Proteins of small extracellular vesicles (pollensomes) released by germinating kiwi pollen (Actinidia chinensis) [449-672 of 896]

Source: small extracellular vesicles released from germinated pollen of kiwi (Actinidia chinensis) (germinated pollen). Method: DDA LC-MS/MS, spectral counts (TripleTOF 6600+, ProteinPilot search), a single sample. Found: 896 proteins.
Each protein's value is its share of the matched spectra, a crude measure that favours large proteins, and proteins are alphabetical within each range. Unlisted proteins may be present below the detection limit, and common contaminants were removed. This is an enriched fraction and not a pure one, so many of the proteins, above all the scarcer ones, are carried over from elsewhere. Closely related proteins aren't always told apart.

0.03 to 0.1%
A0A2R6QPT0 (Nascent polypeptide-associated complex subunit alpha-like protein); CEY00_Acc00036 (Serine/threonine-protein phosphatase 5) [A0A2R6QZ36]; CEY00_Acc00212 (PTI1-like tyrosine-protein kinase) [A0A2R6S0T3]; CEY00_Acc00229 (Eukaryotic translation initiation factor 3 subunit H) [A0A2R6S0X1]; CEY00_Acc00257 (Probable voltage-gated potassium channel subunit beta) [A0A2R6S0U0]; CEY00_Acc00359 (Phosphoinositide phosphatase) [A0A2R6S0F5]; CEY00_Acc00429 (COP9 signalosome complex subunit 7 like) [A0A2R6S0L7]; CEY00_Acc00492 (Polcalcin Bet v like) [A0A2R6S170]; CEY00_Acc00702 (Leucine aminopeptidase) [A0A2R6S1L5]; CEY00_Acc01039 (Thioredoxin) [A0A2R6S2N8]; CEY00_Acc01113 (protein-serine/threonine phosphatase) [A0A2R6S2W5]; CEY00_Acc01326 (Protein EXPORTIN 1A like) [A0A2R6QPS7]; CEY00_Acc01721 (60S ribosomal protein L35a-1) [A0A2R6RX73]; CEY00_Acc01820 (40S ribosomal protein like) [A0A2R6RXF2]; CEY00_Acc01970 (Ubiquitin carboxyl-terminal hydrolase) [A0A2R6RXX5].
CEY00_Acc01971 (Elongation factor 1-alpha) [A0A2R6RXU7]; CEY00_Acc01980 (26S proteasome non-ATPase regulatory subunit 1 homolog) [A0A2R6RXY1]; CEY00_Acc02036 (60S ribosomal protein L23) [A0A2R6PEE3]; CEY00_Acc02121 (Pyruvate kinase) [A0A2R6RY18]; CEY00_Acc02141 (fructokinase) [A0A2R6RY29]; CEY00_Acc02465 (Early nodulin-like protein) [A0A2R6RZ25]; CEY00_Acc02802 (Alpha-soluble NSF attachment protein) [A0A2R6RR54]; CEY00_Acc02827 (Clathrin heavy chain like) [A0A2R6RR68]; CEY00_Acc03081 (Peptidase) [A0A2R6RRY5]; CEY00_Acc03456 (Tripeptidyl-peptidase) [A0A2R6RSR7]; CEY00_Acc03824 (40S ribosomal protein) [A0A2R6RTS7]; CEY00_Acc03934 (Eukaryotic translation initiation factor 3 subunit E like) [A0A2R6RU58]; CEY00_Acc03957 (Eukaryotic translation initiation factor 3 subunit E) [A0A2R6RU47]; CEY00_Acc03975 (Protease Do-like) [A0A2R6RU68]; CEY00_Acc04163 (Malate dehydrogenase) [A0A2R6RUT0].
CEY00_Acc04276 (GPI-anchored protein) [A0A2R6RV19]; CEY00_Acc04560 (Endoglucanase) [A0A2R6RMK2]; CEY00_Acc04643 (Glucose-6-phosphate isomerase) [A0A2R6RMV0]; CEY00_Acc04837 (Phosphoglycerate mutase-like protein) [A0A2R6RNC8]; CEY00_Acc04890 (Protein FAM91A1 like) [A0A2R6RNP2]; CEY00_Acc05055 (Proteasome subunit beta) [A0A2R6RPD9]; CEY00_Acc05420 (WEB family protein) [A0A2R6RJE1]; CEY00_Acc05614 (Early nodulin-like protein) [A0A2R6RJH9]; CEY00_Acc05820 (UDP-arabinopyranose mutase) [A0A2R6RKI7]; CEY00_Acc05871 (40S ribosomal protein S7) [A0A2R6RKR6]; CEY00_Acc06362 (26S proteasome non-ATPase regulatory subunit like) [A0A2R6RFF3]; CEY00_Acc06388 (14-3-3-like protein GF14 iota) [A0A2R6RFN9]; CEY00_Acc06522 (alpha,alpha-trehalose-phosphate synthase (UDP-forming)) [A0A2R6RGA1]; CEY00_Acc06570 (Stress-related protein) [A0A2R6RGC4]; CEY00_Acc06753 (Protein DMR6-LIKE OXYGENASE 2 like) [A0A2R6RGN5].
CEY00_Acc06786 (14-3-3-like protein) [A0A2R6RGR6]; CEY00_Acc06897 (40S ribosomal protein S29) [A0A2R6RGW4]; CEY00_Acc06905 (COP9 signalosome complex subunit 5a like) [A0A2R6RH21]; CEY00_Acc06983 (La-related protein like) [A0A2R6RH75]; CEY00_Acc07049 (Glycine-rich RNA-binding protein) [A0A2R6RHD5]; CEY00_Acc07320 (40S ribosomal protein S25) [A0A2R6RBY8]; CEY00_Acc07813 (26S protease regulatory subunit 6A like) [A0A2R6RD81]; CEY00_Acc08372 (ubiquitinyl hydrolase 1) [A0A2R6R7N1]; CEY00_Acc08394 (Ubiquitin-conjugating enzyme E2 variant 1C like) [A0A2R6R7N3]; CEY00_Acc08407 (Alpha carbonic anhydrase) [A0A2R6R7P3]; CEY00_Acc08799 (Serine hydroxymethyltransferase) [A0A2R6R8Q7]; CEY00_Acc08939 (60S ribosomal protein L38) [A0A2R6R947]; CEY00_Acc08993 (Ubiquitin-associated and SH3 domain-containing protein) [A0A2R6R987]; CEY00_Acc09220 (Dynamin-related protein like) [A0A2R6R9J4]; CEY00_Acc09414 (60S ribosomal protein L37a-1) [A0A2R6QPN8].
CEY00_Acc09482 (Putative GPI-anchored protein) [A0A2R6RBI5]; CEY00_Acc09885 (Malic enzyme) [A0A2R6R4B8]; CEY00_Acc09905 (3-hydroxyacyl-CoA dehydrogenase) [A0A2R6R4D4]; CEY00_Acc10024 (Sarcosine oxidase) [A0A2R6R4R7]; CEY00_Acc10143 (Exportin-2 like) [A0A2R6R533]; CEY00_Acc10170 (Actin) [A0A2R6R545]; CEY00_Acc10272 (60S ribosomal protein like) [A0A2R6R5D4]; CEY00_Acc10561 (inositol-3-phosphate synthase) [A0A2R6R6A6]; CEY00_Acc10618 (Tubulin-folding cofactor D like) [A0A2R6R6C6]; CEY00_Acc10714 (Cinnamoyl-CoA reductase) [A0A2R6R6Q1]; CEY00_Acc10726 (methionine S-methyltransferase) [A0A2R6R6R0]; CEY00_Acc10744 (SH3 domain-containing protein) [A0A2R6R6S8]; CEY00_Acc10792 (Glycine-rich protein) [A0A2R6R6W4]; CEY00_Acc10810 (Probable 26S proteasome non-ATPase regulatory subunit 3) [A0A2R6R6W7]; CEY00_Acc10915 (ABC transporter I family member 20 like) [A0A2R6R148].
CEY00_Acc11094 (Pectinesterase) [A0A2R6R310]; CEY00_Acc11167 (Glycine-rich RNA-binding protein) [A0A2R6R1R2]; CEY00_Acc11205 (Armadillo repeat-containing protein) [A0A2R6R1Q6]; CEY00_Acc11442 (Tryptophan--tRNA ligase, cytoplasmic) [A0A2R6R2B9]; CEY00_Acc11580 (Fructose-1,6-bisphosphatase, cytosolic) [A0A2R6R2L5]; CEY00_Acc11892 (Ribonuclease P protein subunit p25-like protein) [A0A2R6R3M3]; CEY00_Acc12027 (Polyadenylate-binding protein) [A0A2R6QY00]; CEY00_Acc12057 (Actinidain) [A0A2R6QY05]; CEY00_Acc12146 (AP-4 complex subunit mu like) [A0A2R6QYD0]; CEY00_Acc12474 (26S protease regulatory subunit 8 A) [A0A2R6QZG3]; CEY00_Acc12677 (Hsp70-Hsp90 organizing protein) [A0A2R6QK30]; CEY00_Acc12781 (RNA helicase) [A0A2R6R0B3]; CEY00_Acc12920 (Eukaryotic translation initiation factor 3 subunit K) [A0A2R6QUL6]; CEY00_Acc13046 (Profilin) [A0A2R6QUX8]; CEY00_Acc13128 (TBCC domain-containing protein 1) [A0A2R6QV55].
CEY00_Acc13256 (4-alpha-glucanotransferase) [A0A2R6QVI1]; CEY00_Acc13352 (Trafficking protein particle complex subunit like) [A0A2R6QVU3]; CEY00_Acc13822 (Clathrin light chain) [A0A2R6QX42]; CEY00_Acc13989 (Binding partner of like) [A0A2R6QQJ4]; CEY00_Acc14343 (40S ribosomal protein S27) [A0A2R6QRI2]; CEY00_Acc14495 (Sucrose-phosphate synthase) [A0A2R6QRY2]; CEY00_Acc14584 (COP9 signalosome complex subunit 1 like) [A0A2R6QS73]; CEY00_Acc14687 (26S proteasome regulatory subunit 4 A like) [A0A2R6QSJ0]; CEY00_Acc14737 (60S ribosomal protein like) [A0A2R6PPR1]; CEY00_Acc14743 (valine--tRNA ligase) [A0A2R6QSM6]; CEY00_Acc14796 (40S ribosomal protein S26) [A0A2R6PPR3]; CEY00_Acc14884 (non-specific serine/threonine protein kinase) [A0A2R6QT84]; CEY00_Acc14891 (Heat shock protein Hsp90 family protein) [A0A2R6QT48]; CEY00_Acc15088 (Selenoprotein O) [A0A2R6QTS2]; CEY00_Acc15257 (60S ribosomal protein like) [A0A2R6QU98].
CEY00_Acc15488 (Methyltransferase) [A0A2R6QMY5]; CEY00_Acc15708 (60S ribosomal protein) [A0A2R6QND5]; CEY00_Acc15731 (Hydroxymethylglutaryl-CoA synthase) [A0A2R6QNF0]; CEY00_Acc16476 (phosphopyruvate hydratase) [A0A2R6QJ67]; CEY00_Acc16521 (Asparagine synthetase [glutamine-hydrolyzing]) [A0A2R6QJC5]; CEY00_Acc16595 (Ubiquitin carboxyl-terminal hydrolase) [A0A2R6QJI6]; CEY00_Acc16648 (peptidylprolyl isomerase) [A0A2R6QJP9]; CEY00_Acc16989 (Choline kinase) [A0A2R6R9Z4]; CEY00_Acc17454 (Heat shock 70 protein) [A0A2R6QLT1]; CEY00_Acc17472 (Aspartic proteinase) [A0A2R6QLV2]; CEY00_Acc17778 (Hydroxyphenylpyruvate reductase) [A0A2R6QFP1]; CEY00_Acc18024 (Purple acid phosphatase) [A0A2R6QGD6]; CEY00_Acc18029 (SNF1-related protein kinase regulatory subunit gamma-1 like) [A0A2R6QGE6]; CEY00_Acc18172 (Peroxidase) [A0A2R6QGT3]; CEY00_Acc18198 (TNF receptor-associated factor like) [A0A2R6QGU9].
CEY00_Acc18324 (UDP-glucose 6-dehydrogenase) [A0A2R6QH72]; CEY00_Acc18325 (40S ribosomal protein like) [A0A2R6QHB2]; CEY00_Acc18399 (Protein argonaute 1B like) [A0A2R6QHD6]; CEY00_Acc18437 (Bifunctional inhibitor/plant lipid transfer protein/seed storage helical domain-containing protein) [A0A2R6QHK0]; CEY00_Acc18558 (T-complex protein 1 subunit delta) [A0A2R6QHU7]; CEY00_Acc18573 (FGGY carbohydrate kinase domain-containing protein) [A0A2R6QHV8]; CEY00_Acc18579 (Eukaryotic peptide chain release factor GTP-binding subunit ERF3A like) [A0A2R6QHW1]; CEY00_Acc18907 (60S ribosomal protein like) [A0A2R6QBX7]; CEY00_Acc18921 (E2 ubiquitin-conjugating enzyme) [A0A2R6QBZ4]; CEY00_Acc18937 (Ras-related protein RABA1f) [A0A2R6QC06]; CEY00_Acc19133 (Olee1-like protein) [A0A2R6QCJ2]; CEY00_Acc19321 (Early nodulin-like protein) [A0A2R6QD18]; CEY00_Acc19457 (Universal stress protein) [A0A2R6QDI2]; CEY00_Acc19463 (NAD(P)H dehydrogenase (quinone)) [A0A2R6QDU1]; CEY00_Acc19535 (40S ribosomal protein S24) [A0A2R6QEA8].
CEY00_Acc19872 (Acyl-coenzyme A oxidase) [A0A2R6Q811]; CEY00_Acc20034 (Beta-adaptin-like protein) [A0A2R6Q8H8]; CEY00_Acc20170 (GDP-L-fucose synthase) [A0A2R6Q8U5]; CEY00_Acc20526 (Rho GDP-dissociation inhibitor like) [A0A2R6Q9V5]; CEY00_Acc20972 (26S proteasome non-ATPase regulatory subunit 13 A like) [A0A2R6Q5Y7]; CEY00_Acc21155 (Subtilisin-like protease SBT4.15) [A0A2R6Q6G5]; CEY00_Acc21320 (3-oxoacyl-[acyl-carrier-protein] synthase) [A0A2R6Q6P9]; CEY00_Acc21452 (Calreticulin) [A0A2R6Q722]; CEY00_Acc21469 (Importin subunit alpha) [A0A2R6Q734]; CEY00_Acc21680 (Ubiquitin carboxyl-terminal hydrolase) [A0A2R6PRH3]; CEY00_Acc21871 (Tetraspanin-8 like) [A0A2R6PRT6]; CEY00_Acc22147 (Plasma membrane ATPase) [A0A2R6PSM6]; CEY00_Acc22317 (Glycylpeptide N-tetradecanoyltransferase) [A0A2R6PT51]; CEY00_Acc22674 (Clathrin assembly protein) [A0A2R6Q375]; CEY00_Acc22879 (Ribosomal protein L19) [A0A2R6Q3T0].
CEY00_Acc22913 (S-adenosylmethionine synthase) [A0A2R6Q3V2]; CEY00_Acc23073 (Exportin-7 like) [A0A2R6Q4B7]; CEY00_Acc23134 (S-formylglutathione hydrolase) [A0A2R6Q4H7]; CEY00_Acc23293 (Profilin) [A0A2R6Q4Z0]; CEY00_Acc23392 (Proteasome subunit alpha type) [A0A2R6Q5B1]; CEY00_Acc23558 (Tubulin beta chain) [A0A2R6PZJ6]; CEY00_Acc23614 (Thioredoxin H-type like) [A0A2R6PZT2]; CEY00_Acc23638 (Isoflavone reductase-like protein) [A0A2R6PZS7]; CEY00_Acc23690 (60S acidic ribosomal protein) [A0A2R6PZW0]; CEY00_Acc23761 (Polyadenylate-binding protein) [A0A2R6Q090]; CEY00_Acc23804 (adenine phosphoribosyltransferase) [A0A2R6Q0K0]; CEY00_Acc23896 (14-3-3 protein) [A0A2R6Q0B0]; CEY00_Acc23928 (14-3-3-like protein) [A0A2R6Q0C1]; CEY00_Acc24195 (Late embryogenesis abundant protein) [A0A2R6Q1E9]; CEY00_Acc24269 (Elongation factor 1-gamma like) [A0A2R6Q232].
CEY00_Acc24317 (Thioredoxin reductase) [A0A2R6Q1S9]; CEY00_Acc24384 (Protein disulfide-isomerase) [A0A2R6Q1Z3]; CEY00_Acc24427 (Vacuolar protein sorting-associated protein 35) [A0A2R6Q227]; CEY00_Acc24606 (40S ribosomal protein) [A0A2R6PW50]; CEY00_Acc24702 (Basic leucine zipper and W2 domain-containing protein) [A0A2R6PWH3]; CEY00_Acc24708 (Aspartic proteinase-like protein) [A0A2R6PWQ4]; CEY00_Acc24746 (Beta-glucosidase) [A0A2R6PWK1]; CEY00_Acc24787 (Elongation factor 1-alpha) [A0A2R6PWQ9]; CEY00_Acc24832 (Uveal autoantigen with coiled-coil domains and ankyrin repeats protein) [A0A2R6PWT9]; CEY00_Acc24881 (WD repeat-containing protein) [A0A2R6PX63]; CEY00_Acc24979 (Guanosine nucleotide diphosphate dissociation inhibitor) [A0A2R6PXA8]; CEY00_Acc25182 (Subtilisin-like protease) [A0A2R6PYN9]; CEY00_Acc25234 (CSC1-like protein) [A0A2R6PY80]; CEY00_Acc25243 (Serine/threonine-protein phosphatase 6 regulatory subunit like) [A0A2R6PY93]; CEY00_Acc25393 (K Homology domain-containing protein) [A0A2R6PYQ8].
CEY00_Acc25766 (Eukaryotic translation initiation factor 2 subunit beta) [A0A2R6PPL5]; CEY00_Acc26023 (3-hydroxyisobutyryl-CoA hydrolase) [A0A2R6PQD5]; CEY00_Acc26248 (COP9 signalosome complex subunit 6) [A0A2R6PQY4]; CEY00_Acc26508 (Ras-related protein RABB1c) [A0A2R6PTS6]; CEY00_Acc26724 (Mannose-1-phosphate guanyltransferase) [A0A2R6PUH7]; CEY00_Acc26858 (glycine--tRNA ligase) [A0A2R6PV14]; CEY00_Acc26952 (60S ribosomal protein like) [A0A2R6PV24]; CEY00_Acc27362 (Stem-specific protein) [A0A2R6PKB9]; CEY00_Acc27409 (Serine/threonine protein phosphatase 2A regulatory subunit B''gamma like) [A0A2R6PKE4]; CEY00_Acc27410 (Tetratricopeptide repeat protein like) [A0A2R6PKM3]; CEY00_Acc27654 (Leucine aminopeptidase) [A0A2R6PL37]; CEY00_Acc27759 (Ras-related protein like) [A0A2R6PLD8]; CEY00_Acc28129 (Haloacid dehalogenase-like hydrolase domain-containing protein) [A0A2R6PMF7]; CEY00_Acc28200 (Eukaryotic translation initiation factor 3 subunit C) [A0A2R6PMN9]; CEY00_Acc28488 (cysteine--tRNA ligase) [A0A2R6PGY6].
CEY00_Acc28869 (Hydroxymethylglutaryl-CoA synthase) [A0A2R6PI20]; CEY00_Acc28999 (AP-2 complex subunit mu) [A0A2R6PJ20]; CEY00_Acc29198 (Uncharacterized protein) [A0A2R6PIY8]; CEY00_Acc29246 (Protein arginine N-methyltransferase) [A0A2R6PJ58]; CEY00_Acc29717 (60S ribosomal protein like) [A0A2R6PDR1]; CEY00_Acc29867 (Aldose 1-epimerase) [A0A2R6PE31]; CEY00_Acc29882 (non-specific serine/threonine protein kinase) [A0A2R6PEU5]; CEY00_Acc30287 (Protein argonaute like) [A0A2R6PFD7]; CEY00_Acc30301 (Calmodulin) [A0A2R6PFE1]; CEY00_Acc30489 (L-ascorbate oxidase) [A0A2R6PFX2]; CEY00_Acc30503 (Exocyst subunit Exo70 family protein) [A0A2R6P8Z2]; CEY00_Acc30547 (COP9 signalosome complex subunit 3) [A0A2R6P911]; CEY00_Acc30558 (Glyceraldehyde-3-phosphate dehydrogenase) [A0A2R6P945]; CEY00_Acc30597 (glucuronokinase) [A0A2R6P958]; CEY00_Acc30614 (Glutaredoxin like) [A0A2R6P9A8].
CEY00_Acc30816 (Late embryogenesis abundant protein) [A0A2R6P9V8]; CEY00_Acc30869 (2-hydroxyacyl-CoA lyase) [A0A2R6PA38]; CEY00_Acc30946 (RuvB-like helicase) [A0A2R6PAA3]; CEY00_Acc31066 (Polyol transporter like) [A0A2R6PAM5]; CEY00_Acc31603 (Co-chaperone protein p23) [A0A2R6P5V9]; CEY00_Acc32140 (AP-2 complex subunit alpha) [A0A2R6P7B4]; CEY00_Acc32224 (RuvB-like helicase) [A0A2R6P7G9]; CEY00_Acc32363 (COP9 signalosome complex subunit 2) [A0A2R6P816]; CEY00_Acc32658 (Adenylyl-sulfate kinase) [A0A2R6P2S5]; CEY00_Acc32749 (60S ribosomal protein like) [A0A2R6P3D8]; CEY00_Acc32852 (Dynamin-related protein like) [A0A2R6P3K7]; CEY00_Acc32935 (Fructose-bisphosphate aldolase) [A0A2R6P3U8]; CEY00_Acc33469 (60S ribosomal protein L27) [A0A2R6QTF1]; CEY00_Acc33538 (UDP-glucose 4,6-dehydratase) [A0A2R6QVU1].